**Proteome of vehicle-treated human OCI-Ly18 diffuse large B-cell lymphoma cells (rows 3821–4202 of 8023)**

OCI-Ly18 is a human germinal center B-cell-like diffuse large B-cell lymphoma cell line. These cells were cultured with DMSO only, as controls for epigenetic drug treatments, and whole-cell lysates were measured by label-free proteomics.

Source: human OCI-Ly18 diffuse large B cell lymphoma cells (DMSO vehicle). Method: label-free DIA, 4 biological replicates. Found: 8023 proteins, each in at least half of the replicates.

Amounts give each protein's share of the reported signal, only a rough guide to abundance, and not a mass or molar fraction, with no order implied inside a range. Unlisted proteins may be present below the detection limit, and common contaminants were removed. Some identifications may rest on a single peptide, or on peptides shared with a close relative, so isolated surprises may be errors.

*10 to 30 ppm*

| gene name | protein |
| --- | --- |
| AAGAB | Alpha- and gamma-adaptin-binding protein p34 |
| AATF | Protein AATF |
| ABCC4 | ATP-binding cassette sub-family C member 4 |
| ABLIM1 | Actin-binding LIM protein 1 |
| ACAD8 | Isobutyryl-CoA dehydrogenase, mitochondrial |
| ACBD3 | Golgi resident protein GCP60 |
| ADD3 | Gamma-adducin |
| ADNP2 | Activity-dependent neuroprotector homeobox protein 2 |
| AICDA | Single-stranded DNA cytosine deaminase |
| AIDA | Axin interactor, dorsalization-associated protein |
| AK6 | Adenylate kinase isoenzyme 6 |
| AKAP8L | A-kinase anchor protein 8-like |
| AKAP9 | A-kinase anchor protein 9 |
| ALG2 | Alpha-1,3/1,6-mannosyltransferase ALG2 |
| ANAPC10 | Anaphase-promoting complex subunit 10 |
| ANKH | Mineralization regulator ANKH |
| ANKRD13A | Ankyrin repeat domain-containing protein 13A |
| ANKRD17 | Ankyrin repeat domain-containing protein 17 |
| ANO6 | Anoctamin-6 |
| APOBEC3C | DNA dC->dU-editing enzyme APOBEC-3C |
| APOBEC3G | DNA dC->dU-editing enzyme APOBEC-3G |
| APOO | MICOS complex subunit MIC26 |
| ARFGAP3 | ADP-ribosylation factor GTPase-activating protein 3 |
| ARHGAP27 | Rho GTPase-activating protein 27 |
| ARHGAP35 | Rho GTPase-activating protein 35 |
| ARID1B | AT-rich interactive domain-containing protein 1B |
| ARL1 | ADP-ribosylation factor-like protein 1 |
| ATAD2B | ATPase family AAA domain-containing protein 2B |
| ATAD5 | ATPase family AAA domain-containing protein 5 |
| ATF7 | Cyclic AMP-dependent transcription factor ATF-7 |
| ATP1B1 | Sodium/potassium-transporting ATPase subunit beta-1 |
| ATXN3 | Ataxin-3 |
| BABAM2 | BRISC and BRCA1-A complex member 2 |
| BAG1 | BAG family molecular chaperone regulator 1 |
| BAHD1 | Bromo adjacent homology domain-containing 1 protein |
| BCS1L | Mitochondrial chaperone BCS1 |
| BNIP1 | Vesicle transport protein SEC20 |
| BPNT2 | Golgi-resident adenosine 3',5'-bisphosphate 3'-phosphatase |
| BUB1 | Mitotic checkpoint serine/threonine-protein kinase BUB1 |
| C18orf21 | UPF0711 protein C18orf21 |
| C3 | Complement C3 |
| CA2 | Carbonic anhydrase 2 |
| CALCOCO1 | Calcium-binding and coiled-coil domain-containing protein 1 |
| CBLL1 | E3 ubiquitin-protein ligase Hakai |
| CCDC117 | Coiled-coil domain-containing protein 117 |
| CCDC59 | Thyroid transcription factor 1-associated protein 26 |
| CDAN1 | Codanin-1 |
| CDC6 | Cell division control protein 6 homolog |
| CDK13 | Cyclin-dependent kinase 13 |
| CDK2AP1 | Cyclin-dependent kinase 2-associated protein 1 |
| CDK5RAP1 | Mitochondrial tRNA methylthiotransferase CDK5RAP1 |
| CDKN2C | Cyclin-dependent kinase 4 inhibitor C |
| CELF2 | CUGBP Elav-like family member 2 |
| CENATAC | Centrosomal AT-AC splicing factor |
| CENPU | Centromere protein U |
| CEP41 | Centrosomal protein of 41 kDa |
| CEPT1 | Choline/ethanolaminephosphotransferase 1 |
| CHCHD1 | Small ribosomal subunit protein mS37 |
| CHD3 | Chromodomain-helicase-DNA-binding protein 3 |
| CHD8 | Chromodomain-helicase-DNA-binding protein 8 |
| CIAO2B | Cytosolic iron-sulfur assembly component 2B |
| CISD2 | CDGSH iron-sulfur domain-containing protein 2 |
| CKS1B | Cyclin-dependent kinases regulatory subunit 1 |
| CLEC16A | Protein CLEC16A |
| CMBL | Carboxymethylenebutenolidase homolog |
| CMIP | C-Maf-inducing protein |
| COG1 | Conserved oligomeric Golgi complex subunit 1 |
| COPS7A | COP9 signalosome complex subunit 7a |
| COX15 | Heme A synthase COX15 |
| CPVL | Probable serine carboxypeptidase CPVL |
| CRAT | Carnitine O-acetyltransferase |
| CREB1 | Cyclic AMP-responsive element-binding protein 1 |
| CREBBP | CREB-binding protein |
| CRYZL1 | Quinone oxidoreductase-like protein 1 |
| CSNK1G2 | Casein kinase I isoform gamma-2 |
| CYB561D2 | Transmembrane reductase CYB561D2 |
| CYB5R4 | Cytochrome b5 reductase 4 |
| DAP | Death-associated protein 1 |
| DCAF12 | DDB1- and CUL4-associated factor 12 |
| DCAF16 | DDB1- and CUL4-associated factor 16 |
| DCTN3 | Dynactin subunit 3 |
| DCTN5 | Dynactin subunit 5 |
| DENND2D | DENN domain-containing protein 2D |
| DENND4C | DENN domain-containing protein 4C |
| DERPC | Decreased expression in renal and prostate cancer protein |
| DHRS1 | Dehydrogenase/reductase SDR family member 1 |
| DHRS7B | Dehydrogenase/reductase SDR family member 7B |
| DHX38 | Pre-mRNA-splicing factor ATP-dependent RNA helicase PRP16 |
| DHX57 | Putative ATP-dependent RNA helicase DHX57 |
| DNAJB6 | DnaJ homolog subfamily B member 6 |
| DOCK10 | Dedicator of cytokinesis protein 10 |
| DVL1 | Segment polarity protein dishevelled homolog DVL-1 |
| EHD4 | EH domain-containing protein 4 |
| EI24 | Etoposide-induced protein 2.4 homolog |
| EIF2AK3 | Eukaryotic translation initiation factor 2-alpha kinase 3 |
| EIF2D | Eukaryotic translation initiation factor 2D |
| EIF4G3 | Eukaryotic translation initiation factor 4 gamma 3 |
| ELF2 | ETS-related transcription factor Elf-2 |
| EMSY | BRCA2-interacting transcriptional repressor EMSY |
| ENDOG | Endonuclease G, mitochondrial |
| ENOSF1 | Mitochondrial enolase superfamily member 1 |
| ENY2 | Transcription and mRNA export factor ENY2 |
| ERCC2 | General transcription and DNA repair factor IIH helicase subunit XPD |
| ERCC6 | DNA excision repair protein ERCC-6 |
| ERCC6L | DNA excision repair protein ERCC-6-like |
| ERGIC2 | Endoplasmic reticulum-Golgi intermediate compartment protein 2 |
| ERI3 | ERI1 exoribonuclease 3 |
| ESF1 | ESF1 homolog |
| ESYT2 | Extended synaptotagmin-2 |
| ETHE1 | Persulfide dioxygenase ETHE1, mitochondrial |
| EXOC1 | Exocyst complex component 1 |
| EXOC2 | Exocyst complex component 2 |
| EXOC3 | Exocyst complex component 3 |
| EXOC6 | Exocyst complex component 6 |
| EXOSC8 | Exosome complex component RRP43 |
| F8A1 | 40-kDa huntingtin-associated protein |
| FAM111A | Serine protease FAM111A |
| FAM241A | Uncharacterized protein FAM241A |
| FAR1 | Fatty acyl-CoA reductase 1 |
| FASTKD5 | FAST kinase domain-containing protein 5, mitochondrial |
| FBXO5 | F-box only protein 5 |
| FHOD1 | FH1/FH2 domain-containing protein 1 |
| FIS1 | Mitochondrial fission 1 protein |
| FOCAD | Focadhesin |
| FTL | Ferritin light chain |
| FTO | Alpha-ketoglutarate-dependent dioxygenase FTO |
| FUNDC2 | FUN14 domain-containing protein 2 |
| GALE | UDP-glucose 4-epimerase |
| GALNT11 | Polypeptide N-acetylgalactosaminyltransferase 11 |
| GATD1 | Glutamine amidotransferase-like class 1 domain-containing protein 1 |
| GBP1 | Guanylate-binding protein 1 |
| GEMIN2 | Gem-associated protein 2 |
| GEMIN6 | Gem-associated protein 6 |
| GET4 | Golgi to ER traffic protein 4 homolog |
| GHDC | GH3 domain-containing protein |
| GLRX | Glutaredoxin-1 |
| GMNN | Geminin |
| GNPAT | Dihydroxyacetone phosphate acyltransferase |
| GOLGA7 | Golgin subfamily A member 7 |
| GOLIM4 | Golgi integral membrane protein 4 |
| GOLPH3 | Golgi phosphoprotein 3 |
| GOLPH3L | Golgi phosphoprotein 3-like |
| GPATCH8 | G patch domain-containing protein 8 |
| GPX7 | Glutathione peroxidase 7 |
| GRAMD4 | GRAM domain-containing protein 4 |
| GSN | Gelsolin |
| GTF2H3 | General transcription factor IIH subunit 3 |
| HAGH | Hydroxyacylglutathione hydrolase, mitochondrial |
| HAUS3 | HAUS augmin-like complex subunit 3 |
| HDDC2 | 5'-deoxynucleotidase HDDC2 |
| HDGFL3 | Hepatoma-derived growth factor-related protein 3 |
| HEXB | Beta-hexosaminidase subunit beta |
| HMGN3 | High mobility group nucleosome-binding domain-containing protein 3 |
| HOOK3 | Protein Hook homolog 3 |
| HPDL | 4-hydroxyphenylpyruvate dioxygenase-like protein |
| HSD17B8 | (3R)-3-hydroxyacyl-CoA dehydrogenase |
| IFI30 | Gamma-interferon-inducible lysosomal thiol reductase |
| IFT25 | Intraflagellar transport protein 25 homolog |
| IFT74 | Intraflagellar transport protein 74 homolog |
| IMPACT | Protein IMPACT |
| INTS14 | Integrator complex subunit 14 |
| INTS9 | Integrator complex subunit 9 |
| ITCH | E3 ubiquitin-protein ligase Itchy homolog |
| ITGAV | Integrin alpha-V |
| JUP | Junction plakoglobin |
| KANSL3 | KAT8 regulatory NSL complex subunit 3 |
| KCTD10 | BTB/POZ domain-containing adapter for CUL3-mediated RhoA degradation protein 3 |
| KIF13B | Kinesin-like protein KIF13B |
| KIF20B | Kinesin-like protein KIF20B |
| KIFBP | KIF-binding protein |
| KIN | DNA/RNA-binding protein KIN17 |
| KLC4 | Kinesin light chain 4 |
| KYAT1 | Kynurenine--oxoglutarate transaminase 1 |
| LCMT1 | Leucine carboxyl methyltransferase 1 |
| LDAH | Lipid droplet-associated hydrolase |
| LDLR | Low-density lipoprotein receptor |
| LGALS9 | Galectin-9 |
| LPCAT1 | Lysophosphatidylcholine acyltransferase 1 |
| LRRC8A | Volume-regulated anion channel subunit LRRC8A |
| LTN1 | E3 ubiquitin-protein ligase listerin |
| LYRM2 | LYR motif-containing protein 2 |
| LYRM4 | LYR motif-containing protein 4 |
| LZTFL1 | Leucine zipper transcription factor-like protein 1 |
| MALSU1 | Mitochondrial assembly of ribosomal large subunit protein 1 |
| MAP4K1 | Mitogen-activated protein kinase kinase kinase kinase 1 |
| MAP7D3 | MAP7 domain-containing protein 3 |
| MAPK8 | Mitogen-activated protein kinase 8 |
| MAPKAPK2 | MAP kinase-activated protein kinase 2 |
| MARS2 | Methionine--tRNA ligase, mitochondrial |
| MB21D2 | Nucleotidyltransferase MB21D2 |
| MBP | Myelin basic protein |
| MDP1 | Magnesium-dependent phosphatase 1 |
| MECP2 | Methyl-CpG-binding protein 2 |
| MED23 | Mediator of RNA polymerase II transcription subunit 23 |
| MED6 | Mediator of RNA polymerase II transcription subunit 6 |
| METTL2B | tRNA N(3)-cytidine methyltransferase METTL2B |
| METTL3 | N(6)-adenosine-methyltransferase catalytic subunit METTL3 |
| MFGE8 | Lactadherin |
| Mgu | Uroporphyrinogen-III synthase |
| MIF4GD | MIF4G domain-containing protein |
| MIPEP | Mitochondrial intermediate peptidase |
| MPC1 | Mitochondrial pyruvate carrier 1 |
| MPEG1 | Macrophage-expressed gene 1 protein |
| MRPL55 | Large ribosomal subunit protein mL55 |
| MRPS10 | Small ribosomal subunit protein uS10m |
| MRPS21 | Small ribosomal subunit protein bS21m |
| MT-CO1 | Cytochrome c oxidase subunit 1 |
| MT-ND1 | NADH-ubiquinone oxidoreductase chain 1 |
| MTERF3 | Transcription termination factor 3, mitochondrial |
| MTFP1 | Mitochondrial fission process protein 1 |
| MTMR6 | Phosphatidylinositol-3,5-bisphosphate 3-phosphatase MTMR6 |
| MTO1 | 5-taurinomethyluridine-[tRNA] synthase subunit MTO1, mitochondrial |
| MTR | Methionine synthase |
| MYLK | Myosin light chain kinase, smooth muscle |
| MYO1C | Unconventional myosin-Ic |
| NAA20 | N-alpha-acetyltransferase 20 |
| NBAS | NBAS subunit of NRZ tethering complex |
| NCK1 | SH2/SH3 adapter protein NCK1 |
| NDOR1 | NADPH-dependent diflavin oxidoreductase 1 |
| NDUFA3 | NADH dehydrogenase [ubiquinone] 1 alpha subcomplex subunit 3 |
| NDUFAF3 | NADH dehydrogenase [ubiquinone] 1 alpha subcomplex assembly factor 3 |
| NFU1 | NFU1 iron-sulfur cluster scaffold homolog, mitochondrial |
| NHLRC2 | NHL repeat-containing protein 2 |
| NIPSNAP2 | Protein NipSnap homolog 2 |
| NMI | N-myc-interactor |
| NOPCHAP1 | NOP protein chaperone 1 |
| NPC2 | NPC intracellular cholesterol transporter 2 |
| NPTN | Neuroplastin |
| NRAS | GTPase NRas |
| NSMCE4A | Non-structural maintenance of chromosomes element 4 homolog A |
| NUDT19 | Acyl-coenzyme A diphosphatase NUDT19 |
| NXT1 | NTF2-related export protein 1 |
| ORMDL2 | ORM1-like protein 2 |
| OSBPL1A | Oxysterol-binding protein-related protein 1 |
| OSBPL8 | Oxysterol-binding protein-related protein 8 |
| OTUD4 | OTU domain-containing protein 4 |
| OXR1 | Oxidation resistance protein 1 |
| PATL1 | Protein PAT1 homolog 1 |
| PAXIP1 | PAX-interacting protein 1 |
| PBXIP1 | Pre-B-cell leukemia transcription factor-interacting protein 1 |
| PCGF6 | Polycomb group RING finger protein 6 |
| PDCL | Phosducin-like protein |
| PEX3 | Peroxisomal biogenesis factor 3 |
| PEX6 | Peroxisomal ATPase PEX6 |
| PGGT1B | Geranylgeranyl transferase type-1 subunit beta |
| PHF10 | PHD finger protein 10 |
| PHF2 | Lysine-specific demethylase PHF2 |
| PI4KB | Phosphatidylinositol 4-kinase beta |
| PLCB3 | 1-phosphatidylinositol 4,5-bisphosphate phosphodiesterase beta-3 |
| PLD3 | 5'-3' exonuclease PLD3 |
| PLEKHA7 | Pleckstrin homology domain-containing family A member 7 |
| PLS3 | Plastin-3 |
| PNKP | Bifunctional polynucleotide phosphatase/kinase |
| PNPLA6 | Patatin-like phospholipase domain-containing protein 6 |
| PODXL | Podocalyxin |
| POLH | DNA polymerase eta |
| POLR2G | DNA-directed RNA polymerase II subunit RPB7 |
| POM121C | Nuclear envelope pore membrane protein POM 121C |
| POP7 | Ribonuclease P protein subunit p20 |
| PPIG | Peptidyl-prolyl cis-trans isomerase G |
| PPM1L | Protein phosphatase 1L |
| PPP4R3B | Serine/threonine-protein phosphatase 4 regulatory subunit 3B |
| PRKCE | Protein kinase C epsilon type |
| PRMT6 | Protein arginine N-methyltransferase 6 |
| PRRC2B | Protein PRRC2B |
| PSEN1 | Presenilin-1 |
| PSTPIP2 | Proline-serine-threonine phosphatase-interacting protein 2 |
| PTAR1 | Protein prenyltransferase alpha subunit repeat-containing protein 1 |
| PTK7 | Inactive tyrosine-protein kinase 7 |
| PUS1 | Pseudouridylate synthase 1 homolog |
| RAB27A | Ras-related protein Rab-27A |
| RAB31 | Ras-related protein Rab-31 |
| RAB37 | Ras-related protein Rab-37 |
| RAB3D | Ras-related protein Rab-3D |
| RABEPK | Rab9 effector protein with kelch motifs |
| RAD1 | Cell cycle checkpoint protein RAD1 |
| RBBP8 | DNA endonuclease RBBP8 |
| RCOR1 | REST corepressor 1 |
| REEP3 | Receptor expression-enhancing protein 3 |
| RER1 | Protein RER1 |
| RFT1 | Man(5)GlcNAc(2)-PP-dolichol translocation protein RFT1 |
| RHOF | Rho-related GTP-binding protein RhoF |
| RIPK1 | Receptor-interacting serine/threonine-protein kinase 1 |
| RNF138 | E3 ubiquitin-protein ligase RNF138 |
| RNF169 | E3 ubiquitin-protein ligase RNF169 |
| RNF220 | E3 ubiquitin-protein ligase RNF220 |
| RPAP1 | RNA polymerase II-associated protein 1 |
| RPL26L1 | Ribosomal protein uL24-like |
| RPP14 | Ribonuclease P protein subunit p14 |
| RPP38 | Ribonuclease P protein subunit p38 |
| RRAGA | Ras-related GTP-binding protein A |
| RRAS2 | Ras-related protein R-Ras2 |
| RWDD1 | RWD domain-containing protein 1 |
| SASS6 | Spindle assembly abnormal protein 6 homolog |
| SBNO1 | Protein strawberry notch homolog 1 |
| SCLT1 | Sodium channel and clathrin linker 1 |
| SDR39U1 | Epimerase family protein SDR39U1 |
| SETD7 | Histone-lysine N-methyltransferase SETD7 |
| SH2D3C | SH2 domain-containing protein 3C |
| SHC1 | SHC-transforming protein 1 |
| SHCBP1 | SHC SH2 domain-binding protein 1 |
| SHPK | Sedoheptulokinase |
| SHTN1 | Shootin-1 |
| SLC1A4 | Neutral amino acid transporter A |
| SLC35A3 | UDP-N-acetylglucosamine transporter |
| SLC39A9 | Zinc transporter ZIP9 |
| SLC43A1 | Large neutral amino acids transporter small subunit 3 |
| SLX9 | Ribosome biogenesis protein SLX9 homolog |
| SNX15 | Sorting nexin-15 |
| SNX17 | Sorting nexin-17 |
| SOS1 | Son of sevenless homolog 1 |
| SP110 | Sp110 nuclear body protein |
| SPECC1L | Cytospin-A |
| SPG21 | Maspardin |
| SQOR | Sulfide:quinone oxidoreductase, mitochondrial |
| SRA1 | Steroid receptor RNA activator 1 |
| SRBD1 | S1 RNA-binding domain-containing protein 1 |
| SRCAP | Helicase SRCAP |
| SRSF11 | Serine/arginine-rich splicing factor 11 |
| SSR3 | Translocon-associated protein subunit gamma |
| ST6GAL1 | Beta-galactoside alpha-2,6-sialyltransferase 1 |
| STIM1 | Stromal interaction molecule 1 |
| STK17B | Serine/threonine-protein kinase 17B |
| STS | Steryl-sulfatase |
| STX16 | Syntaxin-16 |
| STX8 | Syntaxin-8 |
| SUGP1 | SURP and G-patch domain-containing protein 1 |
| SYPL1 | Synaptophysin-like protein 1 |
| TAMM41 | Phosphatidate cytidylyltransferase, mitochondrial |
| TASOR | Protein TASOR |
| TBC1D13 | TBC1 domain family member 13 |
| TBC1D23 | TBC1 domain family member 23 |
| TBC1D24 | TBC1 domain family member 24 |
| TBCC | Tubulin-specific chaperone C |
| TBL2 | Transducin beta-like protein 2 |
| TENT4B | Terminal nucleotidyltransferase 4B |
| THNSL1 | Threonine synthase-like 1 |
| THTPA | Thiamine-triphosphatase |
| TIMM17B | Mitochondrial import inner membrane translocase subunit Tim17-B |
| TIMM23 | Mitochondrial import inner membrane translocase subunit Tim23 |
| TLE3 | Transducin-like enhancer protein 3 |
| TLE5 | TLE family member 5 |
| TM9SF3 | Transmembrane 9 superfamily member 3 |
| TMED4 | Transmembrane emp24 domain-containing protein 4 |
| TMEM167A | Protein kish-A |
| TMEM201 | Transmembrane protein 201 |
| TMEM209 | Transmembrane protein 209 |
| TMEM9 | Proton-transporting V-type ATPase complex assembly regulator TMEM9 |
| TRAFD1 | TRAF-type zinc finger domain-containing protein 1 |
| TRIM27 | Zinc finger protein RFP |
| TRNAU1AP | tRNA selenocysteine 1-associated protein 1 |
| TSC2 | Tuberin |
| TSPAN14 | Tetraspanin-14 |
| TUBGCP6 | Gamma-tubulin complex component 6 |
| TUT7 | Terminal uridylyltransferase 7 |
| TWF1 | Twinfilin-1 |
| TYSND1 | Peroxisomal leader peptide-processing protease |
| UBP1 | Upstream-binding protein 1 |
| ULK3 | Serine/threonine-protein kinase ULK3 |
| URGCP | Up-regulator of cell proliferation |
| VAMP2 | Vesicle-associated membrane protein 2 |
| VPS35L | VPS35 endosomal protein-sorting factor-like |
| WAPL | Wings apart-like protein homolog |
| WARS2 | Tryptophan--tRNA ligase, mitochondrial |
| WDR26 | WD repeat-containing protein 26 |
| WDR45B | WD repeat domain phosphoinositide-interacting protein 3 |
| WDR47 | WD repeat-containing protein 47 |
| WDR62 | WD repeat-containing protein 62 |
| WDR7 | WD repeat-containing protein 7 |
| XRN1 | 5'-3' exoribonuclease 1 |
| YIPF4 | Protein YIPF4 |
| ZC3H8 | Zinc finger CCCH domain-containing protein 8 |
| ZDHHC20 | Palmitoyltransferase ZDHHC20 |
| ZKSCAN8 | Zinc finger protein with KRAB and SCAN domains 8 |
| ZNF430 | Zinc finger protein 430 |
| ZNF574 | Zinc finger protein 574 |
| ZNF609 | Zinc finger protein 609 |
| ZNF800 | Zinc finger protein 800 |
| ZNF830 | Zinc finger protein 830 |
| ZNF845 | Zinc finger protein 845 |
| ZNRF2 | E3 ubiquitin-protein ligase ZNRF2 |
| ZSCAN25 | Zinc finger and SCAN domain-containing protein 25 |